Protein abundance in genome-reduced Pseudomonas putida KT2440 (SEM1.4) grown on acetate [1-260 of 1560]

Cells of a genome-reduced derivative of the soil bacterium Pseudomonas putida KT2440 were grown in minimal medium with 100 mM acetate as the carbon source and harvested in mid-exponential phase for whole-cell proteomics. Acetate is a two-carbon substrate that is toxic to this bacterium at high concentrations. To grow on it, cells activate it to acetyl-CoA and bypass the carbon-losing steps of the TCA cycle through the glyoxylate shunt.

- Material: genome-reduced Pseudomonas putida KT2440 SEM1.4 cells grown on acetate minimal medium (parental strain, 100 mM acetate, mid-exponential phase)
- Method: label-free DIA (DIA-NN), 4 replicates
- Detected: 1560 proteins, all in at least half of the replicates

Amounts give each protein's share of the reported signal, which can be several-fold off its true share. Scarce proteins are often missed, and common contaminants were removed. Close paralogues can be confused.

1. Isocitrate lyase (aceA) [Q88FI0]	4.9%
2. Aconitate hydratase B (acnB) [Q88KF1]	4.2%
3. Elongation factor Tu-B (tufB/tufA) [Q88QN7]	3.4%
4. Chaperonin GroEL (groEL) [Q88N55]	1.6%
5. ATP synthase subunit beta (atpD) [Q88BX4]	1.4%
6. Citrate synthase (gltA) [Q88FA4]	1.4%
7. ATP synthase subunit alpha (atpA) [Q88BX2]	1.3%
8. 2-oxoglutarate dehydrogenase, E1 component (kgdA) [Q88FA9]	1.3%
9. Acetyl-coenzyme A synthetase 1 (acsA1) [Q88EH6]	1%
10. Isocitrate dehydrogenase, NADP-dependent, monomeric-type (PP_4012) [Q88FS1]	0.98%
11. 30S ribosomal protein S1 (rpsA) [Q88M03]	0.98%
12. DNA-directed RNA polymerase subunit beta' (rpoC) [Q88QP1]	0.97%
13. Ketol-acid reductoisomerase (NADP(+)) (ilvC) [Q88DZ0]	0.97%
14. DNA-directed RNA polymerase subunit beta (rpoB) [Q88QP2]	0.95%
15. Dihydrolipoyllysine-residue succinyltransferase component of 2-oxoglutarate dehydrogenase complex (kgdB) [Q88FB0]	0.92%
16. Dihydrolipoyl dehydrogenase (lpdG) [Q88FB1]	0.91%
17. Outer membrane protein OprF (oprF) [Q88L46]	0.91%
18. Elongation factor G 1 (fusA) [Q88QN8]	0.9%
19. Large ribosomal subunit protein bL12 (rplL) [P0A157]	0.87%
20. Large ribosomal subunit protein uL1 (rplA) [Q88QP4]	0.84%
21. Antioxidant, AhpC/Tsa family (PP_1084) [Q88NW9]	0.77%
22. Chaperone protein DnaK (dnaK) [Q88DU2]	0.76%
23. Large ribosomal subunit protein uL5 (rplE) [Q88QM3]	0.76%
24. Agglutination protein (tolC) [Q88EE6]	0.71%
25. Succinate dehydrogenase flavoprotein subunit (sdhA) [Q88FA7]	0.7%
26. Outer membrane protein H1 (oprH) [Q88NM2]	0.7%
27. Succinate dehydrogenase, iron-sulfur protein (sdhB) [Q88FA8]	0.68%
28. Small ribosomal subunit protein uS7 (rpsG) [Q88QN9]	0.65%
29. Small ribosomal subunit protein uS4 (rpsD) [Q88QL2]	0.64%
30. Elongation factor Ts (tsf) [Q88MH9]	0.59%
31. Large ribosomal subunit protein uL2 (rplB) [Q88QN2]	0.54%
32. DNA-directed RNA polymerase subunit alpha (rpoA) [Q88QL1]	0.53%
33. Large ribosomal subunit protein uL16 (rplP) [Q88QM8]	0.52%
34. Trigger factor (tig) [Q88KJ1]	0.51%
35. Malate synthase G (glcB) [Q88QX8]	0.5%
36. Small ribosomal subunit protein uS2 (rpsB) [Q88MI0]	0.49%
37. Carbamoyl phosphate synthase large chain (carB) [Q88DU6]	0.49%
38. Large ribosomal subunit protein uL15 (rplO) [Q88QL6]	0.49%
39. Large ribosomal subunit protein uL6 (rplF) [Q88QM0]	0.49%
40. Large ribosomal subunit protein uL10 (rplJ) [Q88QP3]	0.48%
41. Fumarate hydratase, class I (PP_0897) [Q88PF3]	0.46%
42. Large ribosomal subunit protein uL3 (rplC) [Q88QN5]	0.46%
43. Glyceraldehyde-3-phosphate dehydrogenase (gap-2) [Q88KZ0]	0.45%
44. Small ribosomal subunit protein uS3 (rpsC) [Q88QM9]	0.44%
45. Succinate--CoA ligase [ADP-forming] subunit beta (sucC) [Q88FB2]	0.44%
46. Acetolactate synthase (ilvB) [Q88DY8]	0.43%
47. Large ribosomal subunit protein uL4 (rplD) [Q88QN4]	0.43%
48. Acetyl-CoA hydrolase/transferase family protein (PP_0154) [Q88RH5]	0.42%
49. NADH-quinone oxidoreductase subunit G (nuoG) [Q88FH2]	0.41%
50. Small ribosomal subunit protein uS10 (rpsJ) [Q88QN6]	0.39%
51. Small ribosomal subunit protein uS8 (rpsH) [Q88QM1]	0.39%
52. Polyribonucleotide nucleotidyltransferase (pnp) [Q88DW0]	0.38%
53. Small ribosomal subunit protein uS9 (rpsI) [Q88N96]	0.38%
54. Argininosuccinate synthase (argG) [P59604]	0.37%
55. Chaperone protein HtpG (htpG) [Q88FB9]	0.36%
56. Large ribosomal subunit protein uL18 (rplR) [Q88QL9]	0.36%
57. Dihydroxy-acid dehydratase (ilvD) [Q88CQ2]	0.35%
58. Large ribosomal subunit protein bL25 (rplY) [Q88PX7]	0.35%
59. Small ribosomal subunit protein bS6 (rpsF) [Q88DE8]	0.35%
60. Phosphoenolpyruvate synthase (ppsA) [Q88L53]	0.33%
61. Co-chaperonin GroES (groES) [Q88N56]	0.33%
62. Arginine deiminase (arcA) [Q88P52]	0.33%
63. Phosphoribosylformylglycinamidine synthase (purL) [Q88P16]	0.33%
64. Large ribosomal subunit protein bL9 (rplI) [Q88DF1]	0.33%
65. Small ribosomal subunit protein uS5 (rpsE) [Q88QL8]	0.33%
66. DNA-binding protein HU-beta (hupB) [Q88KI7]	0.32%
67. Small ribosomal subunit protein uS17 (rpsQ) [Q88QM6]	0.32%
68. Large ribosomal subunit protein uL14 (rplN) [Q88QM5]	0.32%
69. Large ribosomal subunit protein bL19 (rplS) [Q88MV3]	0.31%
70. Ribonuclease E (rne) [Q88LM4]	0.3%
71. Small ribosomal subunit protein uS13 (rpsM) [Q88QL3]	0.3%
72. Succinyl-CoA ligase (sucD) [Q88FB3]	0.29%
73. Large ribosomal subunit protein uL13 (rplM) [Q88N97]	0.29%
74. Translation initiation factor IF-2 (infB) [Q88DV7]	0.29%
75. Large ribosomal subunit protein bL21 (rplU) [Q88Q10]	0.28%
76. Glutamine synthetase (glnA) [Q88CY3]	0.28%
77. Glutaminase-asparaginase (ansB) [Q88K39]	0.27%
78. Soluble pyridine nucleotide transhydrogenase (sthA) [Q88KY8]	0.26%
79. Cold shock protein CspA (cspA-2) [Q88K29]	0.26%
80. Small ribosomal subunit protein bS18 (rpsR) [Q88DE9]	0.26%
81. 2,3,4,5-tetrahydropyridine-2,6-dicarboxylate N-succinyltransferase (dapD) [Q88MP1]	0.26%
82. Chaperone-associated ATPase, putative (PP_3095) [Q88IA4]	0.26%
83. NADH-quinone oxidoreductase subunit C/D (nuoC) [Q88FH5]	0.25%
84. Alcohol dehydrogenase, zinc-containing (PP_3839) [Q88G86]	0.25%
85. Uricase/urate oxidase (PP_3099) [Q88IA0]	0.25%
86. Small ribosomal subunit protein uS11 (rpsK) [P59374]	0.25%
87. Chaperone protein ClpB (clpB) [Q88Q71]	0.24%
88. Outer membrane lipoprotein OprI (oprI) [Q88KG8]	0.24%
89. Aspartate--tRNA(Asp/Asn) ligase (aspS) [Q88NJ4]	0.24%
90. Large ribosomal subunit protein uL11 (rplK) [Q88QP5]	0.24%
91. Small ribosomal subunit protein uS12 (rpsL) [Q88QP0]	0.23%
92. Fructose-1,6-bisphosphate aldolase (fda) [Q88D67]	0.23%
93. Probable malate:quinone oxidoreductase 1 (mqo1) [Q88PU7]	0.23%
94. Peptidoglycan-associated lipoprotein (pal) [P0A138]	0.22%
95. Aspartate kinase (PP_4473) [Q88EI9]	0.22%
96. Transcriptional regulator MvaT, P16 subunit (PP_1366) [Q88N50]	0.22%
97. GMP synthase [glutamine-hydrolyzing] (guaA) [Q88P21]	0.22%
98. Aldehyde dehydrogenase family protein (PP_0545) [Q88QE9]	0.22%
99. Valine--tRNA ligase (valS) [Q88P76]	0.22%
100. D-3-phosphoglycerate dehydrogenase (serA) [Q88CM5]	0.22%
101. Acetolactate synthase, small subunit (ilvN) [Q88DY9]	0.21%
102. Adenylosuccinate synthetase (purA) [Q88DD8]	0.21%
103. Large ribosomal subunit protein bL17 (rplQ) [Q88QL0]	0.21%
104. 2-isopropylmalate synthase (leuA) [Q88P28]	0.21%
105. Serine hydroxymethyltransferase 2 (glyA2) [Q88Q27]	0.21%
106. ATP synthase gamma chain (atpG) [Q88BX3]	0.21%
107. GDP-mannose 4,6-dehydratase (gmd) [Q88LX8]	0.21%
108. Cytochrome o ubiquinol oxidase, subunit II (cyoA) [Q88PN7]	0.21%
109. Transcription termination/antitermination protein NusA (nusA) [Q88DV6]	0.21%
110. Lysine--tRNA ligase (lysS) [Q88MS3]	0.21%
111. Aromatic-amino-acid aminotransferase (tyrB-1) [Q88LG1]	0.21%
112. Carbonic anhydrase (cynT) [Q88RM9]	0.21%
113. ATP synthase subunit b (atpF) [Q88BX0]	0.21%
114. Sulphite reductase hemoprotein, beta subunit (cysI) [Q88KB9]	0.2%
115. Ornithine carbamoyltransferase, catabolic (arcB) [Q88P53]	0.2%
116. Delta-aminolevulinic acid dehydratase (hemB-1) [Q88IT6]	0.2%
117. Sulfate adenylyltransferase subunit 1 (cysNC) [Q88NA8]	0.2%
118. Small ribosomal subunit protein uS19 (rpsS) [Q88QN1]	0.2%
119. Large ribosomal subunit protein bL20 (rplT) [Q88K24]	0.2%
120. Small ribosomal subunit protein bS16 (rpsP) [Q88MV6]	0.19%
121. Acetyl-CoA carboxylase, biotin carboxylase (accC-1) [Q88QD6]	0.19%
122. Imelysin-like domain-containing protein (PP_0913) [Q88PD7]	0.19%
123. Glutamate synthase, large subunit (gltB) [Q88CV4]	0.19%
124. ImcF-like family protein (PP_3091) [Q88IA8]	0.19%
125. Transcription termination factor Rho (rho) [Q88CG7]	0.19%
126. Small ribosomal subunit protein uS14 (rpsN) [Q88QM2]	0.18%
127. Large ribosomal subunit protein bL28 (rpmB) [Q88C99]	0.18%
128. Small ribosomal subunit protein bS21 (rpsU) [P0A165]	0.18%
129. Oligopeptidase A (prlC) [Q88RN3]	0.18%
130. Large ribosomal subunit protein uL29 (rpmC) [Q88QM7]	0.18%
131. Electron transfer flavoprotein, beta subunit (PP_4202) [Q88F96]	0.18%
132. Ribonucleoside-diphosphate reductase (nrdA) [Q88NM8]	0.17%
133. Nucleoside diphosphate kinase (ndk) [Q88PK1]	0.17%
134. Glycosyl transferase, putative (PP_1786) [Q88LZ0]	0.17%
135. Probable cytosol aminopeptidase (pepA) [Q88P73]	0.17%
136. Enolase (eno) [Q88MF9]	0.17%
137. Adenylosuccinate lyase (purB) [Q88FR7]	0.17%
138. Inosine-5'-monophosphate dehydrogenase (guaB) [Q88P22]	0.17%
139. Leucine--tRNA ligase (leuS) [Q88DN1]	0.17%
140. Lon protease (lon-2) [Q88KI8]	0.17%
141. Large ribosomal subunit protein uL22 (rplV) [Q88QN0]	0.16%
142. Alanine--tRNA ligase (alaS) [Q88EI8]	0.16%
143. S-adenosylmethionine synthase (metK) [Q88D60]	0.16%
144. Ribose-phosphate pyrophosphokinase (prs) [Q88PX6]	0.16%
145. CBS domain protein (PP_0354) [Q88QY0]	0.15%
146. NADH dehydrogenase I, F subunit (nuoF) [Q88FH3]	0.15%
147. Transketolase (tktA) [Q88D62]	0.15%
148. ATP-dependent Clp protease ATP-binding subunit ClpX (clpX) [Q88KI9]	0.15%
149. Protein kinase (PP_0397) [Q88QU0]	0.15%
150. Isoleucine--tRNA ligase (ileS) [Q88Q92]	0.15%
151. Aspartate ammonia-lyase (aspA) [Q88C45]	0.15%
152. Type VI secretion system effector, Hcp1 family (PP_3089) [Q88IB0]	0.15%
153. Pyruvate dehydrogenase E1 component (aceE) [Q88QZ5]	0.14%
154. GTP-binding protein TypA/BipA (PP_5044) [Q88CY5]	0.14%
155. Cytochrome o ubiquinol oxidase, subunit I (cyoB) [Q88PN6]	0.14%
156. Elongation factor Tu-A (tufA) [Q88QP8]	0.14%
157. Proline--tRNA ligase (proS) [Q88NK2]	0.14%
158. Large ribosomal subunit protein uL24 (rplX) [Q88QM4]	0.14%
159. Aminotransferase, class I (PP_0817) [Q88PN2]	0.14%
160. Malic enzyme (maeB) [Q88CU5]	0.14%
161. ATP-dependent protease ATPase subunit HslU (hslU) [Q88D27]	0.13%
162. Small ribosomal subunit protein bS20 (rpsT) [Q88Q95]	0.13%
163. Glycine--tRNA ligase beta subunit (glyS) [Q88RR9]	0.13%
164. Threonine synthase (thrC) [Q88MU7]	0.13%
165. Ferroxidase (bfr) [Q88NX1]	0.13%
166. Tol-Pal system protein TolB (tolB) [P0A173]	0.13%
167. Arginine--tRNA ligase (argS) [Q88CU1]	0.13%
168. CTP synthase (pyrG) [Q88MG1]	0.12%
169. ATP-dependent RNA helicase DeaD (deaD) [Q88LR1]	0.12%
170. Electron transfer flavoprotein, alpha subunit (PP_4201) [Q88F97]	0.12%
171. 3-oxoacyl-(Acyl-carrier-protein) synthase I (fabB) [Q88FC3]	0.12%
172. Phenylalanine--tRNA ligase beta subunit (pheT) [Q88K22]	0.12%
173. Small ribosomal subunit protein uS15 (rpsO) [Q88DV9]	0.12%
174. Protein translocase subunit SecA (secA) [Q88N69]	0.12%
175. Protein GrpE (grpE) [Q88DU1]	0.12%
176. Aminopeptidase N (pepN) [Q88LB8]	0.12%
177. 3-oxoacyl-(Acyl-carrier-protein) reductase (fabG) [Q88LL6]	0.12%
178. Inorganic pyrophosphatase (ppa) [Q88QF6]	0.12%
179. Elongation factor P (efp) [Q88LS0]	0.12%
180. Enoyl-[acyl-carrier-protein] reductase [NADH] (fabV) [Q88E33]	0.12%
181. Glutamate dehydrogenase (gdhA) [Q88Q23]	0.11%
182. Universal stress protein family (PP_2648) [Q88JK1]	0.11%
183. 5-aminovalerate aminotransferase DavT (davT) [Q88RB9]	0.11%
184. Large ribosomal subunit protein uL23 (rplW) [Q88QN3]	0.11%
185. Succinate dehydrogenase, cytochrome b556 subunit (sdhC) [Q88FA5]	0.11%
186. DNA-binding protein HU, form N (hupN) [Q88P78]	0.11%
187. Large ribosomal subunit protein bL27 (rpmA) [Q88Q09]	0.11%
188. N-acetyl-gamma-glutamyl-phosphate reductase 1 (argC1) [Q88QQ6]	0.11%
189. Cold-shock domain family protein (PP_0985) [Q88P68]	0.11%
190. RNA-binding protein Hfq (hfq) [Q88DD3]	0.11%
191. Catalase-peroxidase (katG) [Q88GQ0]	0.11%
192. Acetolactate synthase, catabolic, putative (PP_1157) [Q877U6]	0.11%
193. Isocitrate dehydrogenase (icd) [Q88FS2]	0.11%
194. Acyl carrier protein (acpP) [Q88LL5]	0.11%
195. ABC transporter, ATP-binding protein (PP_0674) [Q88Q24]	0.11%
196. RNA polymerase sigma factor RpoD (rpoD) [Q88QU7]	0.11%
197. Methionine--tRNA ligase (metG) [Q88NV7]	0.11%
198. Pyruvate kinase (pykA) [Q88N54]	0.1%
199. DNA gyrase subunit A (gyrA) [Q88M08]	0.1%
200. Branched-chain-amino-acid aminotransferase (ilvE) [Q88H54]	0.1%
201. Bifunctional purine biosynthesis protein PurH (purH) [Q88DK3]	0.1%
202. DNA gyrase subunit B (gyrB) [Q88RW6]	0.1%
203. Outer membrane protein OprE3 (oprQ) [Q88R66]	0.1%
204. ATP synthase epsilon chain (atpC) [Q88BX5]	0.1%
205. Amidophosphoribosyltransferase (purF) [Q88LD5]	0.1%
206. Glutarate-semialdehyde dehydrogenase (davD) [Q88RC0]	0.1%
207. Superoxide dismutase [Fe] (sodB) [Q88PD5]	0.099%
208. Acetyl-coenzyme A carboxylase carboxyl transferase subunit alpha (accA) [Q88MG4]	0.099%
209. 3-isopropylmalate dehydrogenase (leuB) [Q88LE5]	0.098%
210. GGDEF domain protein (PP_0129) [Q88RK0]	0.098%, found in 3 of 4
211. Carbamoyl phosphate synthase small chain (carA) [Q88DU5]	0.097%
212. Phosphomethylpyrimidine synthase (thiC) [Q88DA5]	0.097%
213. Translation initiation factor IF-3 (infC) [Q88K26]	0.096%
214. ATP/GTP-binding protein of the AAA+ family (PP_1876) [Q88LQ3]	0.096%
215. Cysteine desulfurase IscS (iscS) [Q88PK8]	0.096%
216. DNA-binding stress protein, putative (PP_1210) [Q88NJ7]	0.096%
217. Protein HflC (hflC) [Q88DD6]	0.095%
218. Argininosuccinate lyase (argH) [P59618]	0.095%
219. Long-chain acyl-CoA thioester hydrolase family protein (PP_4975) [Q88D52]	0.094%
220. Glucose-6-phosphate isomerase 2 (pgi2/pgi1) [Q88DW7]	0.093%
221. ATP-dependent Clp protease, ATP-binding subunit ClpA (clpA) [Q88FS5]	0.093%
222. Elongation factor G 2 (fusB/fusA) [Q88FI4]	0.092%
223. Acetyl-coenzyme A carboxylase carboxyl transferase subunit beta (accD) [Q88LD9]	0.092%
224. Histidinol dehydrogenase (hisD) [P59400]	0.091%
225. Acetyl-CoA carboxylase, biotin carboxyl carrier protein (accB) [Q88QD5]	0.091%
226. DUF1329 domain-containing protein (PP_0766) [Q88PT2]	0.091%
227. Saccharopine dehydrogenase (PP_2928) [Q88IS1]	0.09%
228. 2,3-bisphosphoglycerate-independent phosphoglycerate mutase (gpmI) [Q88CX4]	0.09%
229. Lipoprotein, putative (PP_1325) [Q88N87]	0.09%
230. Beta sliding clamp (dnaN) [P0A120]	0.09%
231. Large ribosomal subunit protein bL32 (rpmF) [Q88LL9]	0.089%
232. NADH-quinone oxidoreductase subunit B (nuoB) [Q88FH6]	0.089%
233. 6,7-dimethyl-8-ribityllumazine synthase (ribH) [Q88QH6]	0.089%
234. Outer membrane protein assembly factor BamB (bamB) [Q88PJ4]	0.089%
235. Anthranilate synthase, component I (trpE) [Q88QS1]	0.088%
236. Porin E (oprE) [Q88R99]	0.085%
237. Pyrroline-5-carboxylate reductase (proC-1) [Q88GE6]	0.085%
238. D-alanyl-D-alanine carboxypeptidase (dacA) [Q88DM2]	0.085%
239. Decarboxylase family protein (PP_3662) [Q88GQ6]	0.085%
240. ATP-dependent RNA helicase RhlE (rhlE) [Q88D48]	0.084%
241. Endoribonuclease (PP_5303) [Q88C80]	0.084%
242. Threonine--tRNA ligase (thrS) [Q88K27]	0.083%
243. 3-isopropylmalate dehydratase large subunit (leuC) [Q88LE8]	0.079%
244. Amino acid ABC transporter, periplasmic amino acid-binding protein (PP_1071) [Q88NY2]	0.079%
245. Glutamate synthase, small subunit, putative (PP_4037) [Q88FQ1]	0.077%
246. Phosphopantetheine adenylyltransferase (coaD) [Q88CQ7]	0.077%
247. Phosphoribosylformylglycinamidine cyclo-ligase (purM) [Q88MA9]	0.077%
248. Protein-export protein SecB (secB) [Q88CX7]	0.076%
249. DNA-binding response regulator (PP_1635) [Q88MD8]	0.076%
250. Tail-specific protease prc (prc) [Q88M55]	0.076%
251. Acetylglutamate kinase (argB) [P59300]	0.076%
252. 3-isopropylmalate dehydratase small subunit (leuD) [Q88LE7]	0.075%
253. S-ureidoglycine aminohydrolase (PP_3530) [Q88H35]	0.074%
254. Serine--tRNA ligase (serS) [Q88FT2]	0.074%
255. Porin D (oprD) [Q88NK1]	0.074%
256. Histidine--tRNA ligase (hisS) [Q88PJ6]	0.073%
257. Phosphoglycerate kinase (pgk) [Q88D64]	0.072%
258. Peptidylprolyl isomerase (PP_2304) [Q88KI6]	0.072%
259. Xenobiotic reductase, putative (PP_1478) [Q88MU0]	0.071%
260. Cysteine synthase (cysK) [Q88E95]	0.071%

Isocitrate lyase (aceA), the first enzyme of the glyoxylate shunt, is the most abundant protein, and malate synthase G (glcB), acetyl-CoA synthetase (acsA1) and TCA-cycle enzymes such as aconitase B, citrate synthase and 2-oxoglutarate dehydrogenase also rank high. This is the expected setup for growth on acetate alone. Translation factors, ribosomal proteins, chaperones and ATP synthase fill most of the rest of the top of the list.